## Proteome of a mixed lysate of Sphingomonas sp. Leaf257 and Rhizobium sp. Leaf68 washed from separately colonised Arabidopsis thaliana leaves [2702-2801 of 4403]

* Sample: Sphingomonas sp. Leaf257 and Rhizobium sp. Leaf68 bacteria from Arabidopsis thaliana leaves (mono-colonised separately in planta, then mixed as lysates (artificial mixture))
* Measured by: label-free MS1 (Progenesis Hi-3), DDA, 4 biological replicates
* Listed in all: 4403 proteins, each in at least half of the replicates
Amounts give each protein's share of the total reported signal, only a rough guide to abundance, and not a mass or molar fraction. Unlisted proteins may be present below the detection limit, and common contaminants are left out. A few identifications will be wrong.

1736231.3.peg.3434 (FIG138056: a glutathione-dependent thiol reductase) from Rhizobium sp. Leaf68: 19 ppm; 1736231.3.peg.4102 (Threonine dehydrogenase and related Zn-dependent dehydrogenases) from Rhizobium sp. Leaf68: 19 ppm; 1736309.3.peg.2322 (hypothetical protein) from Sphingomonas sp. Leaf257: 19 ppm; 1736309.3.peg.3715 (DNA-binding response regulator GltR, controls specific porins for the entry of glucose) from Sphingomonas sp. Leaf257: 19 ppm; 1736309.3.peg.3928 (DNA polymerase III epsilon subunit (EC 2.7.7.7)) from Sphingomonas sp. Leaf257: 19 ppm; 1736309.3.peg.830 (Hydroxymethylglutaryl-CoA lyase (EC 4.1.3.4)) from Sphingomonas sp. Leaf257: 19 ppm; 1736231.3.peg.1049 (Transcriptional regulator) from Rhizobium sp. Leaf68: 19 ppm; 1736309.3.peg.1098 (hypothetical protein) from Sphingomonas sp. Leaf257: 19 ppm; 1736309.3.peg.1901 (hypothetical protein) from Sphingomonas sp. Leaf257: 19 ppm.
1736309.3.peg.206 (Phosphatidylethanolamine N-methyltransferase (EC 2.1.1.17)) from Sphingomonas sp. Leaf257: 19 ppm; 1736309.3.peg.2840 (ATP:Cob(I)alamin adenosyltransferase (EC 2.5.1.17)) from Sphingomonas sp. Leaf257: 19 ppm; 1736231.3.peg.915 (Pirin) from Rhizobium sp. Leaf68: 19 ppm; 1736231.3.peg.3138 (NADH pyrophosphatase (EC 3.6.1.22), decaps 5'-NAD modified RNA) from Rhizobium sp. Leaf68: 18 ppm; 1736231.3.peg.2653 (Periplasmic aromatic aldehyde oxidoreductase, molybdenum binding subunit YagR) from Rhizobium sp. Leaf68: 18 ppm; 1736309.3.peg.2495 (Two-component transcriptional response regulator, AtoC family) from Sphingomonas sp. Leaf257: 18 ppm; 1736309.3.peg.1657 (hypothetical protein) from Sphingomonas sp. Leaf257: 18 ppm; 1736231.3.peg.583 (Cysteinyl-tRNA synthetase (EC 6.1.1.16)) from Rhizobium sp. Leaf68: 18 ppm; 1736309.3.peg.1502 (hypothetical protein) from Sphingomonas sp. Leaf257: 18 ppm.
1736309.3.peg.810 (Aldose 1-epimerase (EC 5.1.3.3)) from Sphingomonas sp. Leaf257: 18 ppm; 1736231.3.peg.1713 (hypothetical protein) from Rhizobium sp. Leaf68: 18 ppm; 1736309.3.peg.3117 (deoxyribodipyrimidine photolyase-related protein) from Sphingomonas sp. Leaf257: 18 ppm; 1736309.3.peg.816 (Transcriptional regulator, GntR family) from Sphingomonas sp. Leaf257: 18 ppm; 1736309.3.peg.1564 (hypothetical protein) from Sphingomonas sp. Leaf257: 18 ppm; 1736309.3.peg.1722 (hypothetical protein) from Sphingomonas sp. Leaf257: 18 ppm; 1736309.3.peg.1556 (Resolvase, N-terminal domain) from Sphingomonas sp. Leaf257: 18 ppm; 1736309.3.peg.1016 (Nitrate ABC transporter, substrate-binding protein) from Sphingomonas sp. Leaf257: 18 ppm; 1736309.3.peg.1512 (Methyl-accepting chemotaxis sensor/transducer protein) from Sphingomonas sp. Leaf257: 18 ppm.
1736309.3.peg.65 (UDP-N-acetyl-D-mannosamine dehydrogenase (EC 1.1.1.336)) from Sphingomonas sp. Leaf257: 18 ppm; 1736231.3.peg.4174 (1-pyrroline-4-hydroxy-2-carboxylate deaminase (EC 3.5.4.22)) from Rhizobium sp. Leaf68: 18 ppm; 1736309.3.peg.3041 (Propionyl-CoA carboxylase biotin-containing subunit (EC 6.4.1.3)) from Sphingomonas sp. Leaf257: 18 ppm; 1736309.3.peg.3743 (beta-glucosidase (EC 3.2.1.21)) from Sphingomonas sp. Leaf257: 18 ppm; 1736231.3.peg.2718 (FIG022979: MoxR-like ATPases) from Rhizobium sp. Leaf68: 18 ppm; 1736231.3.peg.3875 (Cob(I)alamin adenosyltransferase (EC 2.5.1.17) @ Cob(I)alamin adenosyltransferase (EC 2.5.1.17), clustered with cobalamin synthesis) from Rhizobium sp. Leaf68: 18 ppm; 1736309.3.peg.3293 (Ferredoxin, 2Fe-2S) from Sphingomonas sp. Leaf257: 18 ppm; 1736309.3.peg.684 (NAD-dependent protein deacetylase of SIR2 family) from Sphingomonas sp. Leaf257: 18 ppm; 1736231.3.peg.1520 (2',3'-cyclic-nucleotide 2'-phosphodiesterase, Bsub YmdB) from Rhizobium sp. Leaf68: 18 ppm.
1736309.3.peg.60 (hypothetical protein) from Sphingomonas sp. Leaf257: 18 ppm; 1736231.3.peg.1696 (Protein containing domains DUF403) from Rhizobium sp. Leaf68: 18 ppm; 1736309.3.peg.1376 (hypothetical protein) from Sphingomonas sp. Leaf257: 18 ppm; 1736231.3.peg.2012 (Dihydrofolate reductase (EC 1.5.1.3)) from Rhizobium sp. Leaf68: 18 ppm; 1736231.3.peg.3610 (ParD protein (antitoxin to ParE)) from Rhizobium sp. Leaf68: 18 ppm; 1736309.3.peg.1456 (hypothetical protein) from Sphingomonas sp. Leaf257: 18 ppm; 1736231.3.peg.3223 (Ribose 1,5-bisphosphate phosphokinase PhnN (EC 2.7.4.23)) from Rhizobium sp. Leaf68: 18 ppm; 1736231.3.peg.1903 (Glutamine--fructose-6-phosphate aminotransferase [isomerizing] (EC 2.6.1.16)) from Rhizobium sp. Leaf68: 18 ppm; 1736309.3.peg.1040 (Endo-1,4-beta-xylanase (EC 3.2.1.8)) from Sphingomonas sp. Leaf257: 18 ppm.
1736231.3.peg.986 (Tetraacyldisaccharide 4'-kinase (EC 2.7.1.130)) from Rhizobium sp. Leaf68: 18 ppm; 1736309.3.peg.3930 (PTS IIA-like nitrogen-regulatory protein PtsN) from Sphingomonas sp. Leaf257: 18 ppm; 1736231.3.peg.3009 (hypothetical protein) from Rhizobium sp. Leaf68: 18 ppm; 1736309.3.peg.3846 (Kup system potassium uptake protein) from Sphingomonas sp. Leaf257: 18 ppm; 1736231.3.peg.2451 (probable iron binding protein from the HesB_IscA_SufA family) from Rhizobium sp. Leaf68: 18 ppm; 1736231.3.peg.4622 (Transcriptional regulator, AsnC family) from Rhizobium sp. Leaf68: 18 ppm; 1736231.3.peg.3640 (Archaeal seryl-tRNA synthetase-related sequence) from Rhizobium sp. Leaf68: 18 ppm; 1736309.3.peg.114 (hypothetical protein) from Sphingomonas sp. Leaf257: 18 ppm; 1736231.3.peg.1462 (D-arabinose-5-phosphate isomerase (EC 5.3.1.13)) from Rhizobium sp. Leaf68: 18 ppm.
1736231.3.peg.3208 (Nicotinate phosphoribosyltransferase (EC 6.3.4.21)) from Rhizobium sp. Leaf68: 18 ppm; 1736231.3.peg.3288 (Diaminohydroxyphosphoribosylaminopyrimidine deaminase (EC 3.5.4.26) / 5-amino-6-(5-phosphoribosylamino)uracil reductase (EC 1.1.1.193)) from Rhizobium sp. Leaf68: 18 ppm; 1736309.3.peg.2999 (hypothetical protein) from Sphingomonas sp. Leaf257: 18 ppm; 1736231.3.peg.1364 (1,4-alpha-glucan (glycogen) branching enzyme, GH-13-type (EC 2.4.1.18)) from Rhizobium sp. Leaf68: 18 ppm; 1736231.3.peg.1264 (hypothetical protein) from Rhizobium sp. Leaf68: 18 ppm; 1736309.3.peg.833 (hypothetical protein) from Sphingomonas sp. Leaf257: 18 ppm; 1736309.3.peg.1142 (hypothetical protein) from Sphingomonas sp. Leaf257: 17 ppm; 1736231.3.peg.4424 (Nudix hydrolase family protein YffH) from Rhizobium sp. Leaf68: 17 ppm; 1736309.3.peg.3077 (Magnesium and cobalt efflux protein CorC) from Sphingomonas sp. Leaf257: 17 ppm.
1736231.3.peg.3161 (Isopropylmalate/homocitrate/citramalate synthases) from Rhizobium sp. Leaf68: 17 ppm; 1736231.3.peg.4434 (Molybdopterin synthase sulfur carrier subunit) from Rhizobium sp. Leaf68: 17 ppm; 1736231.3.peg.3172 (tRNA proofreading protein STM4549) from Rhizobium sp. Leaf68: 17 ppm; 1736231.3.peg.1179 (hypothetical protein) from Rhizobium sp. Leaf68: 17 ppm; 1736231.3.peg.4395 (RND efflux system, inner membrane transporter) from Rhizobium sp. Leaf68: 17 ppm; 1736309.3.peg.4246 (Two-component system sensor histidine kinase) from Sphingomonas sp. Leaf257: 17 ppm; 1736309.3.peg.2332 (Sensory box histidine kinase/response regulator) from Sphingomonas sp. Leaf257: 17 ppm; 1736309.3.peg.2058 (NADH dehydrogenase (EC 1.6.99.3)) from Sphingomonas sp. Leaf257: 17 ppm; 1736309.3.peg.1546 (hypothetical protein) from Sphingomonas sp. Leaf257: 17 ppm.
1736309.3.peg.2671 (Indolepyruvate oxidoreductase subunit IorA (EC 1.2.7.8)) from Sphingomonas sp. Leaf257: 17 ppm; 1736231.3.peg.1459 (Membrane-bound lytic murein transglycosylase B) from Rhizobium sp. Leaf68: 17 ppm; 1736309.3.peg.3655 (Triosephosphate isomerase (EC 5.3.1.1)) from Sphingomonas sp. Leaf257: 17 ppm; 1736231.3.peg.3061 (Ubiquinone biosynthesis regulatory protein kinase UbiB) from Rhizobium sp. Leaf68: 17 ppm; 1736231.3.peg.3013 (N-succinyl-L,L-diaminopimelate desuccinylase (EC 3.5.1.18)) from Rhizobium sp. Leaf68: 17 ppm; 1736231.3.peg.922 (hypothetical protein) from Rhizobium sp. Leaf68: 17 ppm; 1736309.3.peg.3612 (UPF0047 protein YjbQ) from Sphingomonas sp. Leaf257: 17 ppm; 1736231.3.peg.3017 (Peptide deformylase (EC 3.5.1.88)) from Rhizobium sp. Leaf68: 17 ppm; 1736231.3.peg.4191 (Succinoglycan biosynthesis protein exoM (EC 2.-.-.-)) from Rhizobium sp. Leaf68: 17 ppm.
1736231.3.peg.4079 (Galactoside O-acetyltransferase (EC 2.3.1.18)) from Rhizobium sp. Leaf68: 17 ppm; 1736309.3.peg.877 (hypothetical protein) from Sphingomonas sp. Leaf257: 17 ppm; 1736309.3.peg.1069 (Type I secretion system ATPase) from Sphingomonas sp. Leaf257: 17 ppm; 1736231.3.peg.2129 (Nicotinate-nucleotide--dimethylbenzimidazole phosphoribosyltransferase (EC 2.4.2.21)) from Rhizobium sp. Leaf68: 17 ppm; 1736231.3.peg.3671 (5-aminolevulinate synthase (EC 2.3.1.37)) from Rhizobium sp. Leaf68: 17 ppm; 1736309.3.peg.1207 (Copper resistance protein B) from Sphingomonas sp. Leaf257: 17 ppm; 1736231.3.peg.4465 (ABC transporter, ATP-binding protein (cluster 5, nickel/peptides/opines)) from Rhizobium sp. Leaf68: 17 ppm; 1736231.3.peg.1879 (Hypothetical transmembrane protein coupled to NADH-ubiquinone oxidoreductase chain 5 homolog) from Rhizobium sp. Leaf68: 17 ppm; 1736231.3.peg.4207 (D-amino acid dehydrogenase (EC 1.4.99.6)) from Rhizobium sp. Leaf68: 17 ppm.
1736231.3.peg.701 (Glutamine synthetase adenylyl-L-tyrosine phosphorylase (EC 2.7.7.89) / Glutamate-ammonia-ligase adenylyltransferase (EC 2.7.7.42)) from Rhizobium sp. Leaf68: 17 ppm; 1736231.3.peg.1730 (Glycerol kinase (EC 2.7.1.30)) from Rhizobium sp. Leaf68: 17 ppm; 1736231.3.peg.1829 (FIG00003370: Multicopper polyphenol oxidase) from Rhizobium sp. Leaf68: 17 ppm; 1736231.3.peg.952 (Decaprenyl diphosphate synthase (EC 2.5.1.91)) from Rhizobium sp. Leaf68: 17 ppm; 1736309.3.peg.1944 (Methylcrotonyl-CoA carboxylase biotin-containing subunit (EC 6.4.1.4)) from Sphingomonas sp. Leaf257: 17 ppm; 1736309.3.peg.1264 (hypothetical protein) from Sphingomonas sp. Leaf257: 17 ppm; 1736309.3.peg.3620 (Uncharacterized glutathione S-transferase-like protein) from Sphingomonas sp. Leaf257: 17 ppm; 1736231.3.peg.3361 (Transcriptional regulator of mannitol utilization, DeoR family protein) from Rhizobium sp. Leaf68: 17 ppm; 1736309.3.peg.159 (hypothetical protein) from Sphingomonas sp. Leaf257: 17 ppm.
1736309.3.peg.4258 (Aerobic glycerol-3-phosphate dehydrogenase (EC 1.1.5.3)) from Sphingomonas sp. Leaf257: 17 ppm.